## Plasmodium falciparum Uncharacterized protein (PF3D7_1466800) [Q8IKG9]

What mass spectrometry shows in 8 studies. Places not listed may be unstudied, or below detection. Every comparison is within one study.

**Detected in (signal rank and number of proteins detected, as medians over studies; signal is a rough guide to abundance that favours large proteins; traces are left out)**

  gametocytes	no. 180 of 4300 (1 study)
  cultured cells	no. 530 of 3800 (2 studies, 200 to 860)
  stage V gametocytes	no. 940 of 2300 (1 study)
  asexual blood stage (Plasmodium falciparum with Homo sapiens)	no. 2000 of 5900 (1 study)
  cultured cells (Plasmodium falciparum with Homo sapiens)	no. 1300 of 2500 (1 study)

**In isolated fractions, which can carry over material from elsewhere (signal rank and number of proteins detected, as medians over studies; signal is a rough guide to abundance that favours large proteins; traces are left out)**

  gametocytes, 45-60% sucrose fraction	no. 310 of 1700 (1 study)

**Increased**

  Plasmodium falciparum parasites in cultured human red blood cells, whole cell lysate | GID2 knockout vs wild type | 1.9x (n=5)

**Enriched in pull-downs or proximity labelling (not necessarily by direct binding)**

  streptavidin pull-downs from Plasmodium falciparum NF54 gametocytes | Md1-TurboID with biotin vs untagged wild type | 4.6x (n=3)
  anti-FLAG pull-downs from stage V gametocytes of Plasmodium falciparum NF54/iGP2 | Pfs230-FLAG pull-down vs wild-type (untagged) pull-down | 3.4x (n=3)